== SCAND1 – SCAN domain-containing protein 1, Homo sapiens ==

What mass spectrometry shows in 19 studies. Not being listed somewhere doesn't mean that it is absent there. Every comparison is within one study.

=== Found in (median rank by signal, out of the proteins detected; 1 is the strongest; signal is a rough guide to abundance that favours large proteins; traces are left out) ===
- BT-549 cells; rank 5000 of 7500 (1 study)
- IMR-90 cells; rank 5500 of 8800 (1 study)
- OPM-2 cells; rank 5500 of 8100 (1 study)

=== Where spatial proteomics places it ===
- nucleus; NCI-H1568 cells, NCI-H1975 cells, NCI-H2009 cells, NCI-H727 cells
- cytosol, including cytoskeleton (UniProt gives nucleus); HCC827 cells, NCI-H322 cells

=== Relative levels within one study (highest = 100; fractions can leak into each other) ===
- SK-BR-3 cells 100, BT-549 cells 85, HCC1187 cells 68, HCC1569 cells 67, down to MCF7 cells 53

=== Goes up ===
- orthochromatic stage vs polychromatophilic stage [FACS-sorted erythroid cells from in vitro differentiation of human CD34+ hematopoietic stem and progenitor cells]: 1.8x (n=4)
- indisulam (24 h) vs DMSO [human HCT116 cells]: 2.3x (n=6)
- hypoxia (1% O2, 1 week) vs normoxia (21% O2) [human HEK293 wild-type cells]: 2.1x (n=3)
- MLN4924 vs DMSO in complete medium [human HEK293T cells]: 2.2x (n=4)
- MG132 vs DMSO in cysteine-free medium [human HEK293T cells]: 1.8x (n=4)
- MLN4924 vs DMSO in cysteine-free medium [human HEK293T cells]: 1.8x (n=4)
- MG132 (from 2 h after infection) vs no MG132, in vaccinia virus infection at 12 h [human HFFF-TERT fibroblasts]: 15x (n=3)
- elesclomol with CuCl2 vs vehicle (DMSO) [human HT-1080 fibrosarcoma cells]: 1.3x (n=3)
- DMAG-17 (3 days) vs untreated [proliferative early-passage human IMR90 lung fibroblasts]: 1.5x (n=3)
- serum starvation (0.01% FBS, 1 day) vs complete medium [proliferative early-passage human IMR90 lung fibroblasts]: 1.6x (n=3)
- 8 uM Bortezomib (4 h) vs untreated, proliferative cells [human IMR90 lung fibroblasts]: 5.1x (n=4)
- 8 uM Bortezomib (4 h) vs untreated, senescent cells [human IMR90 lung fibroblasts]: 4.9x (n=4)
- radioresistant vs parental (radiosensitive) [human MDA-MB-231 triple-negative breast cancer cells]: 2.5x (n=3)

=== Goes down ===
- A. baumannii outer membrane vesicles (100 μg/ml, 3 h) vs PBS [human A549 lung epithelial cells]: 6.9x (n=5)
- embryoid body differentiation vs undifferentiated stem cells [embryoid bodies differentiated from human H9 embryonic stem cells vs human H9 embryonic stem cells]: 1.3x (n=3)
- vaccinia virus 6 h vs 18 h mock [human HFFF-TERT fibroblasts]: 1.6x (n=3)
- vaccinia virus 8 h vs 18 h mock [human HFFF-TERT fibroblasts]: 2.5x (n=3)
- vaccinia virus 12 h vs 18 h mock [human HFFF-TERT fibroblasts]: 3.5x (n=3)
- vaccinia virus 18 h vs 18 h mock [human HFFF-TERT fibroblasts]: 4.2x (n=3)
- vaccinia virus vs mock, both with AraC for 6 h [human HFFF-TERT fibroblasts]: 1.5x (n=3)
- narciclasine (24 h) vs DMSO [human HMC3 microglial cells]: 2.3x (n=3)
- Torin2 (24 h) vs DMSO [human HMC3 microglial cells]: 1.5x (n=3)
- palbociclib (7 days) vs DMSO, in serum-containing medium [human MDA-MB-231 breast cancer cells]: 1.4x (n=2)
- IFN-γ (24 h) vs no IFN-γ, both with PTP4A1 siRNA [human NCI-H1944 lung adenocarcinoma cells]: 1.3x (n=3)

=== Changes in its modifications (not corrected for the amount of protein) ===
- S13 phosphorylation (P57086): HBSS starvation (1 h) vs fed DMEM [human A549 cells]: 1.6x lower (n=6)
- S13 phosphorylation (P57086): 10% serum (10 min) vs untreated [human ML-1 cells]: 2x lower (n=4)
- S52 phosphorylation (P57086): 10% serum (10 min) vs untreated [human MIA PaCa-2 cells]: 12x higher (n=4)